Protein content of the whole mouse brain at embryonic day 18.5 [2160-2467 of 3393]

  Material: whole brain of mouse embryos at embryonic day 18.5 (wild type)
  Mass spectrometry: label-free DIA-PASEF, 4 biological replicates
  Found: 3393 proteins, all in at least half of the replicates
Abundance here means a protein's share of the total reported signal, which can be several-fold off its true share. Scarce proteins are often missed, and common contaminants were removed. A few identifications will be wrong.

2160. Mcu – Calcium uniporter protein, mitochondrial | 31 ppm
2161. Pura – Transcriptional activator protein Pur-alpha | 31 ppm
2162. Atp6ap1 – V-type proton ATPase subunit S1 | 31 ppm
2163. Cygb – Cytoglobin | 31 ppm
2164. Glul – Glutamine synthetase | 31 ppm
2165. Exog – Nuclease EXOG, mitochondrial | 31 ppm
2166. Olfm1 – Noelin | 31 ppm
2167. Mapk9 – Mitogen-activated protein kinase 9 | 31 ppm
2168. Ccdc177 – Coiled-coil domain-containing protein 177 | 31 ppm
2169. Mrps21 – Small ribosomal subunit protein bS21m | 31 ppm
2170. Slc17a6 – Vesicular glutamate transporter 2 | 31 ppm
2171. Slc27a4 – Long-chain fatty acid transport protein 4 | 31 ppm
2172. Tm9sf2 – Transmembrane 9 superfamily member 2 | 31 ppm
2173. Prkab2 – 5'-AMP-activated protein kinase subunit beta-2 | 31 ppm, detected in 3 of 4
2174. Mllt11 – Protein AF1q | 31 ppm
2175. Kng1 – Kininogen-1 | 31 ppm
2176. Atg4b – Cysteine protease ATG4B | 31 ppm
2177. Fgf12 – Fibroblast growth factor 12 | 31 ppm, detected in 3 of 4
2178. Ahcyl2 – Putative adenosylhomocysteinase 3 | 31 ppm
2179. Ocrl – Inositol polyphosphate 5-phosphatase OCRL | 31 ppm
2180. Mtmr2 – Phosphatidylinositol-3,5-bisphosphate 3-phosphatase MTMR2 | 31 ppm, detected in 3 of 4
2181. Gtpbp1 – GTP-binding protein 1 | 31 ppm
2182. Ctbp2 – C-terminal-binding protein 2 | 31 ppm
2183. Clcn4 – H(+)/Cl(-) exchange transporter 4 | 31 ppm
2184. Chtop – Chromatin target of PRMT1 protein | 31 ppm
2185. Ubxn7 – UBX domain-containing protein 7 | 31 ppm
2186. Neo1 – Neogenin | 31 ppm
2187. Kbtbd11 – Kelch repeat and BTB domain-containing protein 11 | 31 ppm
2188. Kpna4 – Importin subunit alpha-3 | 31 ppm
2189. Pgm3 – Phosphoacetylglucosamine mutase | 31 ppm
2190. Adnp – Activity-dependent neuroprotector homeobox protein | 31 ppm
2191. Pald1 – Paladin | 31 ppm, detected in 2 of 4
2192. Klc2 – Kinesin light chain 2 | 31 ppm
2193. Cfap20 – Cilia- and flagella-associated protein 20 | 31 ppm
2194. Cul4b – Cullin-4B | 31 ppm
2195. Mon2 – Protein MON2 homolog | 31 ppm
2196. Mrps9 – Small ribosomal subunit protein uS9m | 31 ppm
2197. Vps52 – Vacuolar protein sorting-associated protein 52 homolog | 31 ppm
2198. Mycbp2 – E3 ubiquitin-protein ligase MYCBP2 | 31 ppm
2199. Ggt7 – Glutathione hydrolase 7 | 31 ppm
2200. Stk39 – STE20/SPS1-related proline-alanine-rich protein kinase | 31 ppm
2201. Nrdc – Nardilysin | 30 ppm
2202. Tpd52 – Tumor protein D52 | 30 ppm
2203. Kpna1 – Importin subunit alpha-5 | 30 ppm
2204. Lbr – Delta(14)-sterol reductase LBR | 30 ppm
2205. Plbd2 – Putative phospholipase B-like 2 | 30 ppm
2206. Pde1b – Dual specificity calcium/calmodulin-dependent 3',5'-cyclic nucleotide phosphodiesterase 1B | 30 ppm
2207. Asl – Argininosuccinate lyase | 30 ppm
2208. Sdf2 – Stromal cell-derived factor 2 | 30 ppm
2209. Ccdc22 – Coiled-coil domain-containing protein 22 | 30 ppm, detected in 3 of 4
2210. Arfgef1 – Brefeldin A-inhibited guanine nucleotide-exchange protein 1 | 30 ppm
2211. Aldh18a1 – Delta-1-pyrroline-5-carboxylate synthase | 30 ppm
2212. Alad – Delta-aminolevulinic acid dehydratase | 30 ppm
2213. Sult4a1 – Sulfotransferase 4A1 | 30 ppm
2214. Chordc1 – Cysteine and histidine-rich domain-containing protein 1 | 30 ppm
2215. Vwa5a – von Willebrand factor A domain-containing protein 5A | 30 ppm
2216. Scpep1 – Retinoid-inducible serine carboxypeptidase | 30 ppm, detected in 3 of 4
2217. Mgll – Monoglyceride lipase | 30 ppm, detected in 3 of 4
2218. Gls – Glutaminase kidney isoform, mitochondrial | 30 ppm
2219. Mrps27 – Small ribosomal subunit protein mS27 | 30 ppm
2220. Osbp – Oxysterol-binding protein 1 | 30 ppm
2221. Prps2 – Ribose-phosphate pyrophosphokinase 2 | 30 ppm
2222. Ptp4a1 – Protein tyrosine phosphatase type IVA 1 | 30 ppm
2223. Tbc1d10b – TBC1 domain family member 10B | 30 ppm, detected in 3 of 4
2224. Capn5 – Calpain-5 | 30 ppm
2225. Rida – 2-iminobutanoate/2-iminopropanoate deaminase | 30 ppm
2226. Prkaa2 – 5'-AMP-activated protein kinase catalytic subunit alpha-2 | 30 ppm
2227. Ankrd17 – Ankyrin repeat domain-containing protein 17 | 30 ppm
2228. Hexb – Beta-hexosaminidase subunit beta | 29 ppm
2229. Fmr1 – Fragile X messenger ribonucleoprotein 1 | 29 ppm
2230. Trappc2l – Trafficking protein particle complex subunit 2-like protein | 29 ppm
2231. Rsl1d1 – Ribosomal L1 domain-containing protein 1 | 29 ppm
2232. Ndufs6 – NADH dehydrogenase [ubiquinone] iron-sulfur protein 6, mitochondrial | 29 ppm
2233. Pik3c3 – Phosphatidylinositol 3-kinase catalytic subunit type 3 | 29 ppm, detected in 3 of 4
2234. Gnal – Guanine nucleotide-binding protein G(olf) subunit alpha | 29 ppm
2235. Map2k2 – Dual specificity mitogen-activated protein kinase kinase 2 | 29 ppm
2236. Ppp1r21 – Protein phosphatase 1 regulatory subunit 21 | 29 ppm
2237. Septin4 – Septin-4 | 29 ppm, detected in 3 of 4
2238. Aldh1b1 – Aldehyde dehydrogenase X, mitochondrial | 29 ppm
2239. Adgrl1 – Adhesion G protein-coupled receptor L1 | 29 ppm
2240. Dlgap4 – Disks large-associated protein 4 | 29 ppm
2241. Vps36 – Vacuolar protein-sorting-associated protein 36 | 29 ppm
2242. Flot1 – Flotillin-1 | 29 ppm
2243. Mccc1 – Methylcrotonoyl-CoA carboxylase subunit alpha, mitochondrial | 29 ppm
2244. Vcpip1 – Deubiquitinating protein VCPIP1 | 29 ppm
2245. Mtmr1 – Phosphatidylinositol-3-phosphate phosphatase MTMR1 | 29 ppm, detected in 3 of 4
2246. Daam1 – Disheveled-associated activator of morphogenesis 1 | 29 ppm, detected in 3 of 4
2247. Ppm1e – Protein phosphatase 1E | 29 ppm
2248. Tsfm – Elongation factor Ts, mitochondrial | 29 ppm
2249. Usp15 – Ubiquitin carboxyl-terminal hydrolase 15 | 29 ppm
2250. Dap3 – Small ribosomal subunit protein mS29 | 29 ppm
2251. Pip5k1c – Phosphatidylinositol 4-phosphate 5-kinase type-1 gamma | 29 ppm
2252. Uros – Uroporphyrinogen-III synthase | 29 ppm
2253. Arfgap2 – ADP-ribosylation factor GTPase-activating protein 2 | 29 ppm
2254. Eif6 – Eukaryotic translation initiation factor 6 | 29 ppm
2255. Pfkp – ATP-dependent 6-phosphofructokinase, platelet type | 29 ppm
2256. Pitpnm1 – Membrane-associated phosphatidylinositol transfer protein 1 | 29 ppm
2257. Emc2 – ER membrane protein complex subunit 2 | 29 ppm
2258. Arid1a – AT-rich interactive domain-containing protein 1A | 29 ppm
2259. Tpr – Nucleoprotein TPR | 29 ppm
2260. Trappc5 – Trafficking protein particle complex subunit 5 | 29 ppm, detected in 3 of 4
2261. Myo6 – Unconventional myosin-VI | 29 ppm
2262. Rmdn1 – Regulator of microtubule dynamics protein 1 | 29 ppm
2263. Pdcd6ip – Programmed cell death 6-interacting protein | 29 ppm
2264. Ahcyl1 – S-adenosylhomocysteine hydrolase-like protein 1 | 29 ppm
2265. Arl6 – ADP-ribosylation factor-like protein 6 | 29 ppm, detected in 3 of 4
2266. Smarca1 – SWI/SNF-related matrix-associated actin-dependent regulator of chromatin subfamily A member 1 | 29 ppm
2267. Tnik – Traf2 and NCK-interacting protein kinase | 29 ppm
2268. Acsbg1 – Long-chain-fatty-acid--CoA ligase ACSBG1 | 29 ppm
2269. Prrt1 – Proline-rich transmembrane protein 1 | 29 ppm
2270. Ttc5 – Tetratricopeptide repeat protein 5 | 28 ppm
2271. Atp9a – Probable phospholipid-transporting ATPase IIA | 28 ppm
2272. Prpf40a – Pre-mRNA-processing factor 40 homolog A | 28 ppm, detected in 3 of 4
2273. Rbm22 – Pre-mRNA-splicing factor RBM22 | 28 ppm
2274. Hexa – Beta-hexosaminidase subunit alpha | 28 ppm, detected in 3 of 4
2275. Atxn2 – Ataxin-2 | 28 ppm
2276. Gucy1b1 – Guanylate cyclase soluble subunit beta-1 | 28 ppm
2277. Nup155 – Nuclear pore complex protein Nup155 | 28 ppm
2278. Rapgef2 – Rap guanine nucleotide exchange factor 2 | 28 ppm
2279. Rab11fip2 – Rab11 family-interacting protein 2 | 28 ppm
2280. Gpc6 – Glypican-6 | 28 ppm
2281. Cfap36 – Cilia- and flagella-associated protein 36 | 28 ppm, detected in 3 of 4
2282. Atp8a1 – Phospholipid-transporting ATPase IA | 28 ppm
2283. Snapin – SNARE-associated protein Snapin | 28 ppm, detected in 3 of 4
2284. Wbp2 – WW domain-binding protein 2 | 28 ppm
2285. Gart – Trifunctional purine biosynthetic protein adenosine-3 | 28 ppm
2286. Dhx30 – ATP-dependent RNA helicase DHX30 | 28 ppm
2287. Cavin1 – Caveolae-associated protein 1 | 28 ppm
2288. Me2 – NAD-dependent malic enzyme, mitochondrial | 28 ppm
2289. Fam169a – Soluble lamin-associated protein of 75 kDa | 28 ppm
2290. Wdr44 – WD repeat-containing protein 44 | 28 ppm
2291. Hsd17b11 – Estradiol 17-beta-dehydrogenase 11 | 28 ppm
2292. Rasgrp2 – RAS guanyl-releasing protein 2 | 28 ppm
2293. Mtarc2 – Mitochondrial amidoxime reducing component 2 | 28 ppm
2294. Elmo2 – Engulfment and cell motility protein 2 | 28 ppm
2295. Hnrnpf – Heterogeneous nuclear ribonucleoprotein F | 28 ppm
2296. Trap1 – Heat shock protein 75 kDa, mitochondrial | 28 ppm
2297. Necab1 – N-terminal EF-hand calcium-binding protein 1 | 28 ppm, detected in 3 of 4
2298. Cntn2 – Contactin-2 | 28 ppm
2299. Etfdh – Electron transfer flavoprotein-ubiquinone oxidoreductase, mitochondrial | 28 ppm
2300. Arsb – Arylsulfatase B | 28 ppm
2301. Mrps30 – Large ribosomal subunit protein mL65 | 28 ppm
2302. Prpf6 – Pre-mRNA-processing factor 6 | 28 ppm
2303. Iglon5 – IgLON family member 5 | 28 ppm
2304. Cryz – Quinone oxidoreductase | 28 ppm
2305. Snx6 – Sorting nexin-6 | 27 ppm
2306. Rras2 – Ras-related protein R-Ras2 | 27 ppm
2307. Grm2 – Metabotropic glutamate receptor 2 | 27 ppm
2308. Nlgn1 – Neuroligin-1 | 27 ppm, detected in 3 of 4
2309. Pakap – PALM2-AKAP2 fusion protein | 27 ppm
2310. Son – Protein SON | 27 ppm
2311. Sh3kbp1 – SH3 domain-containing kinase-binding protein 1 | 27 ppm
2312. Blvra – Biliverdin reductase A | 27 ppm
2313. Fahd2a – Oxaloacetate tautomerase Fahd2a, mitochondrial | 27 ppm
2314. Mprip – Myosin phosphatase Rho-interacting protein | 27 ppm
2315. Fam98a – Protein FAM98A | 27 ppm
2316. Pck2 – Phosphoenolpyruvate carboxykinase [GTP], mitochondrial | 27 ppm, detected in 3 of 4
2317. Dag1 – Dystroglycan 1 | 27 ppm
2318. Stau1 – Double-stranded RNA-binding protein Staufen homolog 1 | 27 ppm
2319. Rmdn3 – Regulator of microtubule dynamics protein 3 | 27 ppm
2320. Prpf4 – U4/U6 small nuclear ribonucleoprotein Prp4 | 27 ppm, detected in 3 of 4
2321. Phf24 – PHD finger protein 24 | 27 ppm
2322. Iah1 – Isoamyl acetate-hydrolyzing esterase 1 homolog | 27 ppm
2323. Itm2b – Integral membrane protein 2B | 27 ppm, detected in 2 of 4
2324. Pgam5 – Serine/threonine-protein phosphatase PGAM5, mitochondrial | 27 ppm
2325. Sf3b4 – Splicing factor 3B subunit 4 | 27 ppm
2326. Atp8a2 – Phospholipid-transporting ATPase IB | 27 ppm
2327. Vps50 – Syndetin | 27 ppm
2328. Dab2ip – Disabled homolog 2-interacting protein | 27 ppm
2329. Wdr11 – WD repeat-containing protein 11 | 27 ppm
2330. Fbxl16 – F-box/LRR-repeat protein 16 | 27 ppm
2331. Larp1 – La-related protein 1 | 27 ppm
2332. Lin7c – Protein lin-7 homolog C | 27 ppm
2333. Nipsnap2 – Protein NipSnap homolog 2 | 27 ppm
2334. Lama1 – Laminin subunit alpha-1 | 26 ppm
2335. Las1l – Ribosomal biogenesis protein LAS1L | 26 ppm
2336. Ptrhd1 – Putative peptidyl-tRNA hydrolase PTRHD1 | 26 ppm
2337. Cpne1 – Copine-1 | 26 ppm
2338. Usp12 – Ubiquitin carboxyl-terminal hydrolase 12 | 26 ppm
2339. Serpinb6 – Serpin B6 | 26 ppm
2340. Vps37b – Vacuolar protein sorting-associated protein 37B | 26 ppm
2341. Fdft1 – Squalene synthase | 26 ppm, detected in 3 of 4
2342. Timm10 – Mitochondrial import inner membrane translocase subunit Tim10 | 26 ppm
2343. Fxr2 – RNA-binding protein FXR2 | 26 ppm
2344. Naga – Alpha-N-acetylgalactosaminidase | 26 ppm, detected in 3 of 4
2345. Phpt1 – 14 kDa phosphohistidine phosphatase | 26 ppm
2346. Exoc6b – Exocyst complex component 6B | 26 ppm
2347. Derl1 – Derlin-1 | 26 ppm
2348. Adissp – Adipose-secreted signaling protein | 26 ppm
2349. Trappc2 – Trafficking protein particle complex subunit 2 | 26 ppm, detected in 3 of 4
2350. Slc27a1 – Long-chain fatty acid transport protein 1 | 26 ppm
2351. Rab31 – Ras-related protein Rab-31 | 26 ppm
2352. Kgd4 – Alpha-ketoglutarate dehydrogenase component 4 | 26 ppm
2353. Nedd4l – E3 ubiquitin-protein ligase NEDD4-like | 26 ppm
2354. Dnajc11 – DnaJ homolog subfamily C member 11 | 26 ppm, detected in 3 of 4
2355. Stx6 – Syntaxin-6 | 26 ppm
2356. Ass1 – Argininosuccinate synthase | 26 ppm
2357. Setd3 – Actin-histidine N-methyltransferase | 26 ppm
2358. Smc3 – Structural maintenance of chromosomes protein 3 | 26 ppm
2359. Nucb2 – Nucleobindin-2 | 26 ppm
2360. Mapk8ip3 – C-Jun-amino-terminal kinase-interacting protein 3 | 26 ppm
2361. Kpna6 – Importin subunit alpha-7 | 26 ppm
2362. Cmip – C-Maf-inducing protein | 26 ppm, detected in 3 of 4
2363. Pdzd8 – PDZ domain-containing protein 8 | 26 ppm, detected in 3 of 4
2364. Thtpa – Thiamine-triphosphatase | 26 ppm
2365. Agap1 – Arf-GAP with GTPase, ANK repeat and PH domain-containing protein 1 | 26 ppm
2366. Ppig – Peptidyl-prolyl cis-trans isomerase G | 26 ppm
2367. Slc4a1 – Band 3 anion transport protein | 26 ppm
2368. Anxa7 – Annexin A7 | 25 ppm
2369. Ube2v2 – Ubiquitin-conjugating enzyme E2 variant 2 | 25 ppm
2370. Ppp1r8 – Nuclear inhibitor of protein phosphatase 1 | 25 ppm
2371. Slc25a25 – Mitochondrial adenyl nucleotide antiporter SLC25A25 | 25 ppm
2372. Cdc42bpb – Serine/threonine-protein kinase MRCK beta | 25 ppm
2373. Uqcc2 – Ubiquinol-cytochrome c reductase complex assembly factor 2 | 25 ppm
2374. Eml2 – Echinoderm microtubule-associated protein-like 2 | 25 ppm
2375. Ppa2 – Inorganic pyrophosphatase 2, mitochondrial | 25 ppm
2376. Rab12 – Ras-related protein Rab-12 | 25 ppm
2377. Ngef – Ephexin-1 | 25 ppm
2378. Pfas – Phosphoribosylformylglycinamidine synthase | 25 ppm
2379. Abhd6 – Monoacylglycerol lipase ABHD6 | 25 ppm
2380. Ubr1 – E3 ubiquitin-protein ligase UBR1 | 25 ppm
2381. Ptprf – Receptor-type tyrosine-protein phosphatase F | 25 ppm
2382. Lgi1 – Leucine-rich glioma-inactivated protein 1 | 25 ppm
2383. Vps51 – Vacuolar protein sorting-associated protein 51 homolog | 25 ppm
2384. Ppp1r2 – Protein phosphatase inhibitor 2 | 25 ppm
2385. Fth1 – Ferritin heavy chain | 25 ppm
2386. Nacad – NAC-alpha domain-containing protein 1 | 25 ppm
2387. Mrpl22 – Large ribosomal subunit protein uL22m | 25 ppm
2388. Sorbs2 – Sorbin and SH3 domain-containing protein 2 | 25 ppm
2389. Stt3b – Dolichyl-diphosphooligosaccharide--protein glycosyltransferase subunit STT3B | 25 ppm
2390. Ciapin1 – Anamorsin | 25 ppm
2391. Hectd3 – E3 ubiquitin-protein ligase HECTD3 | 25 ppm
2392. Syt11 – Synaptotagmin-11 | 25 ppm
2393. Elp2 – Elongator complex protein 2 | 25 ppm
2394. Dst – Dystonin | 25 ppm
2395. Igsf21 – Immunoglobulin superfamily member 21 | 25 ppm
2396. Nxf1 – Nuclear RNA export factor 1 | 25 ppm
2397. Cpne4 – Copine-4 | 25 ppm
2398. Acadsb – Short/branched chain specific acyl-CoA dehydrogenase, mitochondrial | 25 ppm
2399. Snx5 – Sorting nexin-5 | 25 ppm
2400. Gpd1l – Glycerol-3-phosphate dehydrogenase 1-like protein | 25 ppm
2401. Aldh1a2 – Retinal dehydrogenase 2 | 25 ppm
2402. Bphl – Serine hydrolase BPHL | 25 ppm
2403. Dnajc3 – DnaJ homolog subfamily C member 3 | 25 ppm
2404. Nme3 – Nucleoside diphosphate kinase 3 | 24 ppm
2405. Emc7 – Endoplasmic reticulum membrane protein complex subunit 7 | 24 ppm
2406. Naa10 – N-alpha-acetyltransferase 10 | 24 ppm
2407. Ethe1 – Persulfide dioxygenase ETHE1, mitochondrial | 24 ppm
2408. Adk – Adenosine kinase | 24 ppm
2409. Dtna – Dystrobrevin alpha | 24 ppm
2410. Acyp1 – Acylphosphatase-1 | 24 ppm
2411. Fut8 – Alpha-(1,6)-fucosyltransferase | 24 ppm
2412. Slc38a3 – Sodium-coupled neutral amino acid transporter 3 | 24 ppm
2413. Tiprl – TIP41-like protein | 24 ppm
2414. Gid8 – Glucose-induced degradation protein 8 homolog | 24 ppm
2415. Timm29 – Mitochondrial import inner membrane translocase subunit Tim29 | 24 ppm
2416. Mical3 – [F-actin]-monooxygenase MICAL3 | 24 ppm
2417. Pip4k2c – Phosphatidylinositol 5-phosphate 4-kinase type-2 gamma | 24 ppm, detected in 2 of 4
2418. Umps – Uridine 5'-monophosphate synthase | 24 ppm
2419. Eci2 – Enoyl-CoA delta isomerase 2 | 24 ppm
2420. Ptpra – Receptor-type tyrosine-protein phosphatase alpha | 24 ppm
2421. Camsap3 – Calmodulin-regulated spectrin-associated protein 3 | 24 ppm
2422. Hip1r – Huntingtin-interacting protein 1-related protein | 24 ppm
2423. Aimp2 – Aminoacyl tRNA synthase complex-interacting multifunctional protein 2 | 24 ppm
2424. Cluh – Clustered mitochondria protein homolog | 24 ppm
2425. Trpv2 – Transient receptor potential cation channel subfamily V member 2 | 24 ppm, detected in 3 of 4
2426. Yars2 – Tyrosine--tRNA ligase, mitochondrial | 24 ppm
2427. Gss – Glutathione synthetase | 24 ppm
2428. Pitrm1 – Presequence protease, mitochondrial | 24 ppm
2429. Sel1l – Protein sel-1 homolog 1 | 24 ppm
2430. Hspa13 – Heat shock 70 kDa protein 13 | 24 ppm
2431. Scai – Protein SCAI | 24 ppm
2432. Gripap1 – GRIP1-associated protein 1 | 24 ppm
2433. Prkag1 – 5'-AMP-activated protein kinase subunit gamma-1 | 24 ppm
2434. Nell2 – Protein kinase C-binding protein NELL2 | 24 ppm
2435. Carhsp1 – Calcium-regulated heat stable protein 1 | 24 ppm
2436. Tmem87a – Transmembrane protein 87A | 24 ppm
2437. Wdr48 – WD repeat-containing protein 48 | 24 ppm
2438. Znf638 – Zinc finger protein 638 | 24 ppm
2439. Evl – Ena/VASP-like protein | 24 ppm
2440. Mia3 – Transport and Golgi organization protein 1 homolog | 24 ppm
2441. Slk – STE20-like serine/threonine-protein kinase | 24 ppm
2442. Cadm4 – Cell adhesion molecule 4 | 24 ppm
2443. Pnck – Calcium/calmodulin-dependent protein kinase type 1B | 24 ppm, detected in 3 of 4
2444. Ehbp1 – EH domain-binding protein 1 | 24 ppm
2445. Rab3b – Ras-related protein Rab-3B | 24 ppm
2446. Plcxd3 – PI-PLC X domain-containing protein 3 | 24 ppm
2447. Gnl1 – Guanine nucleotide-binding protein-like 1 | 24 ppm
2448. Rps6ka2 – Ribosomal protein S6 kinase alpha-2 | 23 ppm
2449. Eml1 – Echinoderm microtubule-associated protein-like 1 | 23 ppm
2450. Pex19 – Peroxisomal biogenesis factor 19 | 23 ppm
2451. Pdlim5 – PDZ and LIM domain protein 5 | 23 ppm
2452. Naa35 – N-alpha-acetyltransferase 35, NatC auxiliary subunit | 23 ppm
2453. Armc1 – Armadillo repeat-containing protein 1 | 23 ppm
2454. Pigs – GPI-anchor transamidase component PIGS | 23 ppm
2455. Mpp3 – MAGUK p55 subfamily member 3 | 23 ppm, detected in 3 of 4
2456. Bckdk – Branched-chain alpha-ketoacid dehydrogenase kinase | 23 ppm, detected in 3 of 4
2457. Slc6a1 – Sodium- and chloride-dependent GABA transporter 1 | 23 ppm
2458. Clvs1 – Clavesin-1 | 23 ppm
2459. Arpin – Arpin | 23 ppm
2460. Lingo2 – Leucine-rich repeat and immunoglobulin-like domain-containing nogo receptor-interacting protein 2 | 23 ppm
2461. Aldh4a1 – Delta-1-pyrroline-5-carboxylate dehydrogenase, mitochondrial | 23 ppm
2462. Kndc1 – Kinase non-catalytic C-lobe domain-containing protein 1 | 23 ppm, detected in 3 of 4
2463. Birc6 – Dual E2 ubiquitin-conjugating enzyme/E3 ubiquitin-protein ligase BIRC6 | 23 ppm
2464. Clcn6 – H(+)/Cl(-) exchange transporter 6 | 23 ppm
2465. Scamp5 – Secretory carrier-associated membrane protein 5 | 23 ppm
2466. Vangl2 – Vang-like protein 2 | 23 ppm
2467. Smyd5 – Protein-lysine N-trimethyltransferase SMYD5 | 23 ppm